# Exosome complex component RRP46 (EXOSC5) in Homo sapiens (entries 1 to 294 of 589)

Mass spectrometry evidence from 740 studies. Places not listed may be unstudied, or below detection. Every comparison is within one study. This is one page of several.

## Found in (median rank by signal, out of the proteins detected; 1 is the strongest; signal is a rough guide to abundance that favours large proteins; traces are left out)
- Merkel cell carcinoma xenograft tumor (Homo sapiens with Mus musculus) — #1300 of 11000 (1 study)
- pelvis bone marrow — #970 of 5500 (1 study)
- PSN1 cells — #1300 of 8900 (1 study)
- pancreatic cancer cells — #1200 of 6300 (3 studies, 750 to 1900)
- trophectoderm-like cells — #1400 of 8600 (1 study)
- neural progenitor cells — #1400 of 7300 (3 studies, 1300 to 3100)
- HMC3 cells — #1500 of 8100 (2 studies, 1200 to 1800)
- telencephalic organoids — #1300 of 5900 (1 study)
- VL-17A cells — #1300 of 6100 (1 study)
- hESC-derived organoids — #1500 of 7200 (1 study)
- induced pluripotent stem cells — #1600 of 7800 (13 studies, middle half 1500 to 1800)
- NBL-S cells — #1100 of 3900 (1 study)
- IMR-32 cells — #1000 of 3200 (1 study)
- OV231 cells — #1500 of 7200 (1 study)
- LUHMES cells — #1400 of 4700 (2 studies, 1300 to 1400)
- HEK293A cells — #1300 of 4400 (1 study)
- NCI-H23 cells — #1500 of 5400 (2 studies, 1100 to 1900)
- KM12 cells — #1600 of 6700 (1 study)
- OV81.2 cells — #1700 of 7200 (1 study)
- DU145 cells — #1600 of 6200 (2 studies, 1400 to 1800)
- OPM-2 cells — #1800 of 8100 (1 study)
- HCT-15 cells — #1600 of 5900 (2 studies, 1300 to 1800)
- SK-N-BE(2)-C cells — #1400 of 4700 (1 study)
- H9 embryonic stem cells — #1400 of 4600 (1 study)
- LP-1 cells — #1800 of 8100 (1 study)
- SF188 cells — #1100 of 2800 (1 study)
- SaOS-2 cells — #1600 of 5400 (2 studies, 590 to 2500)
- MD55A3 cells — #1900 of 7700 (1 study)
- U-87 MG cells — #1900 of 7900 (2 studies, 1200 to 2600)
- JeKo-1 cells — #1600 of 5500 (1 study)
- H1299 cells — #1700 of 5900 (2 studies, 1600 to 1800)
- EGI-1 cells — #1700 of 5800 (1 study)
- QBI-293 cells — #1900 of 7000 (1 study)
- IMR-90 cells — #2000 of 7500 (1 study)
- double-positive cells — #1700 of 5800 (1 study)
- A431 cells — #2000 of 7900 (3 studies, 1100 to 3400)
- prostate cancer cells — #2100 of 8400 (2 studies, 2000 to 2100)
- SW480 cells — #1900 of 6900 (7 studies, 1100 to 3500)
- A549 cells (Homo sapiens with Influenza B virus) — #1700 of 5300 (1 study)
- NLF cells — #1400 of 3600 (1 study)
- neurons — #1800 of 5800 (1 study)
- U251 cells — #1700 of 5400 (3 studies, 1600 to 2700)
- melanoma — #2000 of 7300 (3 studies, 1400 to 3200)
- HAP1 cells — #1900 of 6700 (10 studies, middle half 1600 to 2300)
- RKO cells — #1700 of 5200 (9 studies, middle half 1600 to 2300)
- Huh7 cells (Homo sapiens with Dengue virus) — #1000 of 1800 (1 study)
- fibroblasts (Homo sapiens with Human betaherpesvirus 5) — #2000 of 6900 (1 study)
- KM12SM cells — #2000 of 6700 (1 study)
- MDA-MB-231-LM2 cells — #1800 of 5600 (1 study)
- skin tumor — #2000 of 6500 (1 study)
- neural stem cells — #2300 of 8400 (2 studies, 1600 to 3000)
- lymphoma cell lines — #2400 of 9100 (1 study)
- Huh7 cells (Homo sapiens with SARS coronavirus) — #2000 of 6500 (1 study)
- CD34+ hematopoietic stem/progenitor cells — #2100 of 7000 (1 study)
- HEK293T cells (Homo sapiens with Severe acute respiratory syndrome coronavirus 2) — #1800 of 5200 (1 study)
- 143B cells — #1700 of 4500 (1 study)
- epidermis — #1300 of 2400 (2 studies, 1000 to 1500)
- BE(2)-C cells — #1900 of 5400 (2 studies, 1800 to 2000)
- HEK293T cells — #1900 of 5800 (33 studies, middle half 1500 to 2700)
- SK-N-BE(2) cells — #2100 of 6600 (2 studies, 2000 to 2200)
- mobilized peripheral blood CD34+ cells — #2400 of 8300 (1 study)
- HD-MB03 cells — #1700 of 4300 (2 studies, 1500 to 2000)
- CD8+ CAR-T cells — #2100 of 6400 (1 study)
- AML blasts — #2000 of 5800 (2 studies, 1800 to 2100)
- H441 cells — #2300 of 7600 (3 studies, 1700 to 2400)
- rectal cancer — #1600 of 4000 (1 study)
- SW620 cells — #2100 of 6500 (5 studies, 1400 to 2200)
- MFM223 and MDA-MB-231 cells — #2200 of 6900 (1 study)
- HEK293 cells — #2100 of 6100 (43 studies, middle half 1700 to 2400)
- MV4-11 cells — #2200 of 6700 (5 studies, 2100 to 2900)
- HUVEC-CS cells — #2000 of 5900 (1 study)
- HT-1080 cells — #2400 of 8200 (3 studies, 1800 to 2900)
- MEG-01 cells — #2300 of 7300 (2 studies, 1600 to 3000)
- Kasumi-1 cells — #1800 of 4500 (2 studies, 820 to 2800)
- 293T cells (Homo sapiens with Severe acute respiratory syndrome coronavirus 2) — #2300 of 7600 (1 study)
- lung adenocarcinoma cells — #2300 of 7100 (2 studies, 1100 to 3500)
- HT-29 cells — #2400 of 8300 (4 studies, 2000 to 3600)
- PEO1 cells — #2100 of 6300 (1 study)
- MelJuSo cells — #1900 of 5000 (2 studies, 1900 to 2000)
- HCT116 cells — #2100 of 5700 (29 studies, middle half 1900 to 2700)
- embryonic stem cells — #2300 of 7200 (5 studies, 1900 to 4200)
- A375 cells — #2100 of 6000 (13 studies, middle half 1900 to 2500)
- LS180 cells — #2900 of 11000 (1 study)
- Jurkat cells — #2200 of 6500 (13 studies, middle half 1800 to 2700)
- 293T cells — #2000 of 5400 (2 studies, 1800 to 2300)
- myotubes — #1900 of 4800 (1 study)
- CD4+ T cells — #2500 of 7700 (2 studies, 1700 to 3200)
- 1321N1 cells — #2900 of 11000 (1 study)
- leukemic stem/progenitor cells — #2500 of 7800 (1 study)
- Huh7 cells — #2500 of 7500 (8 studies, middle half 2300 to 2900)
- A549 cells (Homo sapiens with Influenza A virus) — #2400 of 7100 (4 studies, 2100 to 3900)
- K562 cells — #2200 of 6200 (20 studies, middle half 1700 to 2900)
- SK-MEL-2 cells — #2300 of 6600 (1 study)
- memory T cells — #2100 of 5500 (1 study)
- RD cells — #2500 of 7700 (2 studies, 2500 to 2600)
- SU-DIPGXIII cells — #1500 of 2600 (1 study)
- 1411H cells — #1300 of 2100 (1 study)
- KM12C cells — #2400 of 6800 (1 study)
- KYSE-270 cells — #2600 of 8300 (1 study)
- vertebra bone marrow — #2100 of 5400 (1 study)
- PeTa cells — #1800 of 3700 (1 study)
- CD4+CCR6+ T cells — #2100 of 5000 (1 study)
- SK-MEL-147 cells — #2600 of 8000 (1 study)
- MCF10A cells — #2500 of 7200 (5 studies, 2000 to 3500)
- prostate tumor orthograft (Homo sapiens with Mus musculus) — #1600 of 3000 (1 study)
- MUTZ-3 cells — #1900 of 4200 (1 study)
- AC16 cells — #2400 of 6500 (2 studies, 1900 to 2800)
- MCF-7 cells — #2300 of 6400 (20 studies, middle half 1900 to 2800)
- Flp-In T-REx 293 cells — #2700 of 8300 (1 study)
- T-REx-293 cells — #2500 of 7100 (2 studies, 2200 to 2700)
- LN-18 cells — #1400 of 2300 (1 study)
- medulloblastoma tumor — #2700 of 8300 (1 study)
- iPSC-derived neurons — #2400 of 6800 (6 studies, 1800 to 4400)
- MO3.13 cells — #1500 of 2600 (2 studies, 1300 to 1700)
- ALL-SIL cells — #1700 of 3300 (1 study)
- CD34+ bone marrow cells — #1900 of 4100 (1 study)
- CCRF-CEM cells — #1800 of 3600 (1 study)
- A2780 cells — #2600 of 7600 (2 studies, 2000 to 3200)
- AML cells — #2300 of 5800 (4 studies, 1600 to 3100)
- AC16 cells (Homo sapiens with Severe acute respiratory syndrome coronavirus 2) — #2000 of 4400 (1 study)
- WaGa cells (Homo sapiens with Merkel cell polyomavirus) — #1900 of 4200 (1 study)
- Huh-7 Lunet cells — #1600 of 2700 (1 study)
- skin organoid epidermis — #2500 of 7100 (1 study)
- choroid plexus organoids — #2400 of 6300 (1 study)
- H4 neuroglioma cells — #1800 of 3500 (1 study)
- U2OS cells — #2500 of 6500 (14 studies, middle half 2100 to 2600)
- SU.86.86 cells — #2700 of 7900 (1 study)
- HFFF-TERT fibroblasts (Homo sapiens with human cytomegalovirus) — #2300 of 5800 (1 study)
- OE33 cells — #2100 of 4600 (2 studies, 1800 to 2300)
- SUM159PT cells — #2300 of 5600 (5 studies, 910 to 4400)
- pancreatic stellate cells — #2000 of 4200 (1 study)
- HepG2 cells — #2500 of 6400 (18 studies, middle half 2100 to 2900)
- Huh7 xenograft tumor (Homo sapiens with Mus musculus) — #2000 of 4400 (1 study)
- ventricular zone — #1600 of 2600 (1 study)
- Flp-In 293 cells — #2700 of 7700 (1 study)
- KARPAS-45 cells — #1800 of 3400 (1 study)
- Huh7 cells (Homo sapiens with Severe acute respiratory syndrome coronavirus 2) — #2400 of 5900 (2 studies)
- MKL-1 cells (Homo sapiens with Merkel cell polyomavirus) — #1900 of 3900 (1 study)
- T-ALL cells — #2100 of 4800 (2 studies, 860 to 3400)
- SKM-1 cells — #2400 of 6000 (1 study)
- MIA PaCa-2 cells — #2400 of 6100 (8 studies, middle half 2200 to 3600)
- 2102Ep cells — #1800 of 3200 (1 study)
- medulloblastoma — #2700 of 7700 (2 studies, 2600 to 2900)
- iPSC-derived endothelial cells — #2600 of 6700 (1 study)
- glioblastoma cells — #2300 of 5400 (4 studies, 1200 to 4200)
- OECM-1 cells — #2600 of 6700 (1 study)
- NCI-H292 cells — #2400 of 6000 (1 study)
- SCaBER cells — #2300 of 5400 (1 study)
- MDA-MB-231 cells — #2400 of 5600 (25 studies, middle half 1900 to 2800)
- SH-SY5Y cells — #2800 of 7500 (12 studies, middle half 2300 to 3200)
- LNCaP cells — #2600 of 6400 (4 studies, 2300 to 3800)
- LN-229 cells — #1700 of 2900 (1 study)
- cultured cancer cells — #2900 of 8300 (1 study)
- T47D cells — #2400 of 5600 (5 studies, 2000 to 2800)
- stem cell-derived cerebral organoids — #2400 of 5600 (1 study)
- BLM cells — #2800 of 7700 (1 study)
- RH36 cells — #2100 of 4300 (1 study)
- LM3 cells — #2400 of 5300 (1 study)
- BT-549 cells — #2700 of 7000 (3 studies, 2300 to 3800)
- peripheral blood leukemia cells — #2400 of 5600 (3 studies, 2200 to 2600)
- cancer cell lines — #2600 of 6600 (1 study)
- SK-BR-3 cells — #2200 of 4400 (2 studies)
- THP-1 cells — #2400 of 5600 (10 studies, middle half 2000 to 2700)
- naive T cells — #2400 of 5400 (1 study)
- peripheral blood AML blasts — #2400 of 5500 (1 study)
- P12-ICHIKAWA cells — #1900 of 3300 (1 study)
- NCI-H2030 cells — #2500 of 5600 (2 studies)
- low-grade serous ovarian carcinoma cell lines — #2400 of 5500 (1 study)
- A549-ACE2 cells (Homo sapiens with Severe acute respiratory syndrome coronavirus 2) — #2400 of 5400 (2 studies, 2200 to 2600)
- HSMM-C3 cells — #2100 of 4100 (1 study)
- hTERT RPE-1 cells — #2800 of 7100 (3 studies, 1600 to 4900)
- RPMI-8226 cells — #2600 of 6200 (2 studies, 2500 to 2800)
- Ewing sarcoma cells — #2800 of 7300 (1 study)
- SNU-387 cells — #2700 of 6300 (2 studies, 1700 to 3600)
- skull bone marrow — #2200 of 4300 (1 study)
- OCI-AML2 cells — #2400 of 5200 (2 studies, 2100 to 2700)
- WPMY-1 cells — #1900 of 3100 (1 study)
- OCI-AML5 cells — #2600 of 5900 (1 study)
- A375R cells — #2500 of 5600 (1 study)
- iPSC-derived midbrain progenitor cells — #2800 of 6700 (1 study)
- mammary xenograft tumor (Homo sapiens with Mus musculus) — #3000 of 8100 (1 study)
- fibroblasts — #2800 of 7000 (4 studies, 1500 to 4700)
- colorectal cancer organoids — #2700 of 6300 (2 studies, 2200 to 3200)
- pancreas — #2500 of 5400 (2 studies, 1600 to 3400)
- OVCAR-3 cells — #3200 of 8700 (2 studies, 2500 to 3800)
- SK-N-BE(2) cells (Homo sapiens with Human alphaherpesvirus 3) — #2500 of 5600 (1 study)
- A549 cells (Homo sapiens with Severe acute respiratory syndrome coronavirus 2) — #2600 of 6000 (2 studies, 2300 to 2900)
- SW48 cells — #2000 of 3400 (1 study)
- H4 cells — #2400 of 5100 (1 study)
- NT2-D1 cells — #2400 of 4800 (1 study)
- HCC1937 cells — #2200 of 4100 (1 study)
- iPSC-derived cardiac cells — #2800 of 6800 (1 study)
- Ishikawa cells — #2500 of 5400 (2 studies, 1900 to 3200)
- 22Rv1 cells — #2600 of 5600 (6 studies, 1700 to 4100)
- LS174T cells — #2400 of 4700 (2 studies, 2100 to 2600)
- A549 cells — #2800 of 6500 (22 studies, middle half 2300 to 3300)
- imBMEP-A cells — #2000 of 3500 (1 study)
- iPS cells — #2100 of 3800 (4 studies, 1700 to 3200)
- A549-ACE2 cells — #2500 of 5400 (2 studies, 2200 to 2900)
- U1 cells (Homo sapiens with Human immunodeficiency virus 1) — #2800 of 6400 (1 study)
- Ramos cells — #2300 of 4300 (4 studies, 1400 to 2600)
- enteroids — #2800 of 6300 (1 study)
- RPE1 cells — #2500 of 5100 (2 studies, 2200 to 2700)
- OVCAR-8 cells — #2800 of 6300 (2 studies, 2700 to 2800)
- HSC-6 cells — #2000 of 3200 (1 study)
- iPSC-derived cardiomyocytes — #2800 of 6400 (4 studies, 1700 to 4200)
- A431/CCKBR cells — #2100 of 3500 (1 study)
- SUP-T1 cells — #1900 of 3100 (1 study)
- cultured adipocytes — #2700 of 6000 (1 study)
- ECRF24 cells — #2000 of 3300 (1 study)
- BeWo b30 cells — #2200 of 4000 (1 study)
- DLD-1 cells — #2400 of 4600 (7 studies, 1400 to 3600)
- Hs 578T cells — #2600 of 5600 (2 studies, 2000 to 3300)
- THP-1 macrophages — #2600 of 5600 (4 studies, 2300 to 3900)
- cortical plate — #1800 of 2600 (1 study)
- MDA-MB-415 cells — #2200 of 4000 (1 study)
- NCI-H1568 cells — #3000 of 7200 (1 study)
- HSB-2 cells — #2000 of 3300 (1 study)
- tumor pericytes — #2600 of 5600 (1 study)
- cervical squamous cell carcinoma cells — #2800 of 6300 (1 study)
- U937 cells — #2700 of 5800 (5 studies, 2100 to 4500)
- A549 cells (Homo sapiens with Simian adenovirus Y25 with Severe acute respiratory syndrome coronavirus 2) — #2800 of 6400 (1 study)
- SET-2 cells — #2700 of 5900 (1 study)
- DKFZ-BT66 cells — #2700 of 5700 (1 study)
- dermal fibroblasts — #2700 of 5900 (3 studies, 2700 to 3500)
- peripheral blood leukocytes — #2300 of 4100 (1 study)
- SIG-M5 cells — #2700 of 5800 (1 study)
- MOLT-16 cells — #2100 of 3400 (1 study)
- LOUCY cells — #2200 of 3600 (1 study)
- KG-1a cells — #2800 of 6000 (1 study)
- D283 Med cells — #3500 of 9600 (1 study)
- A549-ACE2 cells (Homo sapiens with Severe acute respiratory syndrome-related coronavirus) — #2700 of 5700 (1 study)
- CD8+ T cells — #1900 of 2900 (1 study)
- SK-N-SH cells — #2100 of 3300 (1 study)
- SEM cells — #3300 of 8100 (1 study)
- THP-1 cells (Homo sapiens with Semliki Forest virus) — #2500 of 4900 (1 study)
- SW1463 cells — #3400 of 8600 (1 study)
- HUVEC — #3100 of 7500 (4 studies, 2700 to 3700)
- AGS cells — #2600 of 5300 (3 studies, 2400 to 3100)
- Caki-1 cells — #2100 of 3400 (1 study)
- skin — #2500 of 4700 (1 study)
- cancer-associated fibroblasts — #3000 of 6700 (2 studies)
- patient-derived glioblastoma cells — #2300 of 4100 (1 study)
- HPB-ALL cells — #2100 of 3200 (1 study)
- A673 cells — #2900 of 5900 (2 studies, 2500 to 3200)
- acute myeloid leukemia cells — #2400 of 4300 (1 study)
- BT40 cells — #2500 of 4600 (1 study)
- GSC456 glioblastoma stem cells — #3100 of 7000 (1 study)
- GAMG cells — #3100 of 7000 (2 studies, 3000 to 3200)
- VCaP cells — #2900 of 6300 (2 studies, 2700 to 3200)
- DKFZ-BT40 cells — #2800 of 5600 (1 study)
- PEER cells — #2200 of 3400 (1 study)
- iPSC-derived cardioids — #2500 of 4600 (1 study)
- induced neurons — #3200 of 7600 (3 studies, 2700 to 3300)
- OMM2.3 cells — #2100 of 3300 (1 study)
- MDA-MB-468 cells — #3400 of 8200 (2 studies, 2300 to 4400)
- glioma stem cells — #3400 of 8500 (2 studies, 2900 to 4000)
- coronary artery endothelial cells — #2600 of 4800 (2 studies, 2000 to 3200)
- T24 cells — #2000 of 3000 (3 studies, 990 to 2900)
- liver sinusoidal endothelial cells — #3100 of 6800 (1 study)
- iPSC-derived dopaminergic neurons — #3500 of 8800 (1 study)
- iPSC-derived myoblasts — #2800 of 5700 (1 study)
- HaCaT cells — #2900 of 5800 (5 studies, 1300 to 3600)
- NB4 cells — #2900 of 6000 (1 study)
- PC-3 cells — #3100 of 6900 (7 studies, 1600 to 4200)
- hepatocyte-like cells — #2200 of 3300 (1 study)
- UM-UC-3 cells — #2700 of 5200 (1 study)
- lung — #3700 of 9800 (2 studies, 3600 to 3800)
- SK-N-SH cells (Homo sapiens with West Nile virus) — #2100 of 3200 (1 study)
- QH cells — #2200 of 3500 (1 study)
- LPS141 cells — #3100 of 6600 (1 study)
- SCC-25 cells — #2200 of 3300 (1 study)
- ACHN cells — #2200 of 3400 (1 study)
- SK-MEL-239 cells — #2600 of 4700 (1 study)
- HFFF-TERT fibroblasts (Homo sapiens with Human betaherpesvirus 5) — #3200 of 7000 (2 studies, 2100 to 4200)
- T2 cells — #2600 of 4700 (1 study)
- EBC-1 cells — #3200 of 7100 (1 study)
- KG-1 cells — #3000 of 6000 (1 study)
- BT-474 cells — #2900 of 5800 (4 studies, 2500 to 3100)
- HEL92.1.7 cells — #2900 of 5800 (1 study)
- HPNE cells — #2700 of 4900 (1 study)
- SK-MEL-28 cells — #4000 of 11000 (1 study)
- SK-N-SH cells (Homo sapiens with Japanese encephalitis virus) — #2200 of 3200 (1 study)
- mesenchymal stem cells — #3200 of 7200 (2 studies, 3000 to 3400)
- jejunal enteroids — #3100 of 6700 (1 study)
- pancreatic duct-like organoids — #2800 of 5200 (2 studies, 2700 to 2800)
- COR-L24 cells — #3500 of 8500 (1 study)
- colorectal adenoma — #3000 of 6300 (2 studies, 2500 to 3600)
- fibroblasts (Homo sapiens with human cytomegalovirus) — #3100 of 6600 (1 study)
- Caki-2 cells — #2200 of 3300 (1 study)
- 451Lu cells — #2400 of 4000 (1 study)
- skin fibroblasts — #3300 of 7300 (2 studies, 3000 to 3600)
- CuFi-5 cells — #2300 of 3700 (1 study)
- HPAC cells — #3000 of 6100 (1 study)